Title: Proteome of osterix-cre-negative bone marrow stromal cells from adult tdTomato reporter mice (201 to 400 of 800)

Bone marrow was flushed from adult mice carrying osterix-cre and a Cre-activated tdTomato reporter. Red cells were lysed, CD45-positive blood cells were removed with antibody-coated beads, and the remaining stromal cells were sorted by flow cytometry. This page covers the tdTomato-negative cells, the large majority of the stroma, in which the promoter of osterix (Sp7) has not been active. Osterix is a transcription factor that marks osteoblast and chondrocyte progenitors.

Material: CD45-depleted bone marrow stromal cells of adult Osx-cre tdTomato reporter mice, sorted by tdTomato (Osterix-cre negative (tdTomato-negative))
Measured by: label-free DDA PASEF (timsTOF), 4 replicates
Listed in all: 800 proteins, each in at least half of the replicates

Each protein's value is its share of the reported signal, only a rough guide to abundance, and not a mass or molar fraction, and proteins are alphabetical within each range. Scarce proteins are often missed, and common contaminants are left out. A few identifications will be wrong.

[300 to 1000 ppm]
Aco2 – Aconitate hydratase, mitochondrial
Actn4 – Alpha-actinin-4
Alyref/Alyref2 – THO complex subunit 4
Arpc1b – Actin-related protein 2/3 complex subunit 1B
Arpc3 – Actin-related protein 2/3 complex subunit 3
Arpc5 – Actin-related protein 2/3 complex subunit 5
Atic – Bifunctional purine biosynthesis protein ATIC
Atp2a3 – Sarcoplasmic/endoplasmic reticulum calcium ATPase 3
Atp5pd – ATP synthase peripheral stalk subunit d, mitochondrial
Atp5po – ATP synthase peripheral stalk subunit OSCP, mitochondrial
Btf3 – Transcription factor BTF3
C1qbp – Complement component 1 Q subcomponent-binding protein, mitochondrial
C1qtnf3 – Complement C1q tumor necrosis factor-related protein 3
C3 – Complement C3
Ca1 – Carbonic anhydrase 1
Capza1 – F-actin-capping protein subunit alpha-1
Capzb – F-actin-capping protein subunit beta
Cat – Catalase
Cct4 – T-complex protein 1 subunit delta
Cct5 – T-complex protein 1 subunit epsilon
Cct6a – T-complex protein 1 subunit zeta
Cct7 – T-complex protein 1 subunit eta
Cct8 – T-complex protein 1 subunit theta
Cdc42 – Cell division control protein 42 homolog
Cltc – Clathrin heavy chain 1
Cnbp – CCHC-type zinc finger nucleic acid binding protein
Col1a2 – Collagen alpha-2(I) chain
Col2a1 – Collagen alpha-1(II) chain
Cotl1 – Coactosin-like protein
Ddx3x/D1Pas1/Ddx3y – ATP-dependent RNA helicase DDX3X
Dek – Protein DEK
Dhx9 – ATP-dependent RNA helicase A
Dut – Deoxyuridine 5'-triphosphate nucleotidohydrolase
Eef1b – Elongation factor 1-beta
Eef1d – Elongation factor 1-delta
Eif1/Eif1b – Eukaryotic translation initiation factor 1
Ezr – Ezrin
Fen1 – Flap endonuclease 1
Fga – Fibrinogen alpha chain
Fkbp1a – Peptidyl-prolyl cis-trans isomerase FKBP1A
Flna – Filamin-A
Glrx – Glutaredoxin-1
Gmfg – Glia maturation factor gamma
Gnai2 – Guanine nucleotide-binding protein G(i) subunit alpha-2
Gnb2 – Guanine nucleotide-binding protein G(I)/G(S)/G(T) subunit beta-2
Gpi – Glucose-6-phosphate isomerase
Gstp1/Gstp2 – Glutathione S-transferase P 1
H2-D1/H2-L – H-2 class I histocompatibility antigen, D-B alpha chain
Hbb-b1 – Hemoglobin subunit beta-1
Hprt1 – Hypoxanthine-guanine phosphoribosyltransferase
Hspa4 – Heat shock 70 kDa protein 4
Hspa9 – Stress-70 protein, mitochondrial
Il1rap – Interleukin-1 receptor accessory protein
Ipo5 – Importin-5
Iqgap1 – Ras GTPase-activating-like protein IQGAP1
Khsrp – Far upstream element-binding protein 2
Kpnb1 – Importin subunit beta-1
Lgals1 – Galectin-1
Lgals9 – Galectin-9
Mcm2 – DNA replication licensing factor MCM2
Mcm3 – DNA replication licensing factor MCM3
Mcm5 – DNA replication licensing factor MCM5
Mcm6 – DNA replication licensing factor MCM6
Mtco2 – Cytochrome c oxidase subunit 2
Myl12b/Myl9 – Myosin regulatory light chain 12B
Nap1l4 – Nucleosome assembly protein 1-like 4
Nid2 – Nidogen-2
Nme2 – Nucleoside diphosphate kinase B
Pabpc1 – Polyadenylate-binding protein 1
Park7 – Parkinson disease protein 7 homolog
Pgd – 6-phosphogluconate dehydrogenase, decarboxylating
Pnp – Purine nucleoside phosphorylase
Ppib – Peptidyl-prolyl cis-trans isomerase B
Ppp1ca – Serine/threonine-protein phosphatase PP1-alpha catalytic subunit
Ppp2r1a – Serine/threonine-protein phosphatase 2A 65 kDa regulatory subunit A alpha isoform
Prdx3 – Thioredoxin-dependent peroxide reductase, mitochondrial
Psma1 – Proteasome subunit alpha type-1
Psma2 – Proteasome subunit alpha type-2
Psma3 – Proteasome subunit alpha type-3
Psma4 – Proteasome subunit alpha type-4
Psma7/Psma8 – Proteasome subunit alpha type-7
Psmb1 – Proteasome subunit beta type-1
Psmb4 – Proteasome subunit beta type-4
Psmc4 – 26S proteasome regulatory subunit 6B
Psme1 – Proteasome activator complex subunit 1
Ptges3 – Prostaglandin E synthase 3
Rab11b/Rab11a – Ras-related protein Rab-11B
Rab1b – Ras-related protein Rab-1B
Rab7a – Ras-related protein Rab-7a
Ranbp1 – Ran-specific GTPase-activating protein
Rbbp4 – Histone-binding protein RBBP4
Rbmxl1/Rbmx – RNA binding motif protein, X-linked-like-1
Rcc2 – Protein RCC2
Rcn1 – Reticulocalbin-1
Rhoa/Rhoc – Transforming protein RhoA
Rpl10/Rpl10l – Large ribosomal subunit protein uL16
Rpl13a – Large ribosomal subunit protein uL13
Rpl17 – Large ribosomal subunit protein uL22
Rpl22 – Large ribosomal subunit protein eL22
Rpl24 – Large ribosomal subunit protein eL24
Rpl27a – Large ribosomal subunit protein uL15
Rpl3 – Large ribosomal subunit protein uL3
Rpl30 – Large ribosomal subunit protein eL30
Rps11 – Small ribosomal subunit protein uS17
Rps16 – Small ribosomal subunit protein uS9
Rps18 – Small ribosomal subunit protein uS13
Rps24 – Small ribosomal subunit protein eS24
Rps9 – Small ribosomal subunit protein uS4
Rrm1 – Ribonucleoside-diphosphate reductase large subunit
Ruvbl2 – RuvB-like 2
Slc25a3 – Solute carrier family 25 member 3
Snrnp200 – U5 small nuclear ribonucleoprotein 200 kDa helicase
Snrpd1 – Small nuclear ribonucleoprotein Sm D1
Srsf1 – Serine/arginine-rich splicing factor 1
Srsf3 – Serine/arginine-rich splicing factor 3
Ssb – Lupus La protein homolog
St13 – Hsc70-interacting protein
Stip1 – Stress-induced-phosphoprotein 1
Sub1 – Activated RNA polymerase II transcriptional coactivator p15
Taf2 – Transcription initiation factor TFIID subunit 2
Tcp1 – T-complex protein 1 subunit alpha
Tg – Thyroglobulin
Thbs4 – Thrombospondin-4
Tmpo – Lamina-associated polypeptide 2, isoforms beta/delta/epsilon/gamma
Top2a – DNA topoisomerase 2-alpha
Tuba1c/Tuba8 – Tubulin alpha-1C chain
Tuba4a – Tubulin alpha-4A chain
U2af1 – Splicing factor U2AF 35 kDa subunit
U2af2 – Splicing factor U2AF 65 kDa subunit
Uba1 – Ubiquitin-like modifier-activating enzyme 1
Ube2l3 – Ubiquitin-conjugating enzyme E2 L3
Vars1 – Valine--tRNA ligase
Vdac1 – Non-selective voltage-gated ion channel VDAC1
Wdr1 – WD repeat-containing protein 1
Ywhag – 14-3-3 protein gamma

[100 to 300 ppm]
Acly – ATP-citrate synthase
Actr2 – Actin-related protein 2
Anxa1 – Annexin A1
Arpc2 – Actin-related protein 2/3 complex subunit 2
Arpc4 – Actin-related protein 2/3 complex subunit 4
Atp5mk – ATP synthase F(0) complex subunit k, mitochondrial
B4gat1 – Beta-1,4-glucuronyltransferase 1
Caprin1 – Caprin-1
Cnp – 2',3'-cyclic-nucleotide 3'-phosphodiesterase
Col5a1 – Collagen alpha-1(V) chain
Col6a3 – Collagen, type VI, alpha 3
Cs – Citrate synthase, mitochondrial
Cse1l – Exportin-2
Csrp1 – Cysteine and glycine-rich protein 1
Ctsg – Cathepsin G
Ddah2 – Putative hydrolase DDAH2
Ddx39a – ATP-dependent RNA helicase DDX39A
Efemp1 – EGF-containing fibulin-like extracellular matrix protein 1
Eif2s2 – Eukaryotic translation initiation factor 2 subunit 2
Eif4a3 – Eukaryotic initiation factor 4A-III
Elane – Neutrophil elastase
Fasn – Fatty acid synthase
Fh – Fumarate hydratase, mitochondrial
Fis1 – Mitochondrial fission 1 protein
Fkbp4 – Peptidyl-prolyl cis-trans isomerase FKBP4
Ftl1 – Ferritin light chain 1
Fubp1 – Far upstream element-binding protein 1
G3bp1 – Ras GTPase-activating protein-binding protein 1
Gart – Trifunctional purine biosynthetic protein adenosine-3
Gpd1l – Glycerol-3-phosphate dehydrogenase 1-like protein
Igf2r – Cation-independent mannose-6-phosphate receptor
Ltf – Lactotransferrin
Macf1 – Microtubule-actin cross-linking factor 1, isoforms 1/2/3/4
Marcks – Myristoylated alanine-rich C-kinase substrate
Matr3 – Matrin-3
Mcm7 – DNA replication licensing factor MCM7
Mki67 – Proliferation marker protein Ki-67
Mtatp8 – ATP synthase F(0) complex subunit 8
Nme1 – Nucleoside diphosphate kinase A
Npm3 – Nucleoplasmin-3
Nucb1 – Nucleobindin-1
Ola1 – Obg-like ATPase 1
Paics – Bifunctional phosphoribosylaminoimidazole carboxylase/phosphoribosylaminoimidazole succinocarboxamide synthetase
Pde2a – cGMP-dependent 3',5'-cyclic phosphodiesterase
Pdia6 – Protein disulfide-isomerase A6
Phb1 – Prohibitin 1
Phb2 – Prohibitin-2
Prdx6 – Peroxiredoxin-6
Psme2 – Proteasome activator complex subunit 2
Ptgr1 – Prostaglandin reductase 1
Rbm39 – RNA-binding protein 39
Rpl15 – Large ribosomal subunit protein eL15
Rpl21 – Large ribosomal subunit protein eL21
Rpn2 – Dolichyl-diphosphooligosaccharide--protein glycosyltransferase subunit 2
Rps15a – Small ribosomal subunit protein uS8
Snrpe – Small nuclear ribonucleoprotein E
Snu13 – NHP2-like protein 1
Ssrp1 – FACT complex subunit SSRP1
Top1 – DNA topoisomerase 1
Tpt1 – Translationally-controlled tumor protein
Tra2b – Transformer-2 protein homolog beta
Tufm – Elongation factor Tu, mitochondrial
Ube2n – Ubiquitin-conjugating enzyme E2 N
Uqcrc1 – Cytochrome b-c1 complex subunit 1, mitochondrial
Uqcrc2 – Cytochrome b-c1 complex subunit 2, mitochondrial